## Mus musculus Obfc1 – CST complex subunit STN1

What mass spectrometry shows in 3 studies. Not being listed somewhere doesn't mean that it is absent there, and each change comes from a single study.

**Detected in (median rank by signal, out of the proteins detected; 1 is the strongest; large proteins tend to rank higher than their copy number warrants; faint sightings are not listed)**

- MH22a cells | rank 2200 of 6300 (1 study)
- NSC-34 cells | rank 2700 of 6300 (1 study)
- cortical astrocytes | rank 2900 of 6500 (1 study)
- N9 microglia | rank 3100 of 6300 (1 study)
- ML-1 cells | rank 4200 of 7000 (1 study)

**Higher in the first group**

- mouse MH22a hepatoma cells | tirapazamine-resistant subline (kept in 5 µM tirapazamine) vs parental line | 1.3× (n=3)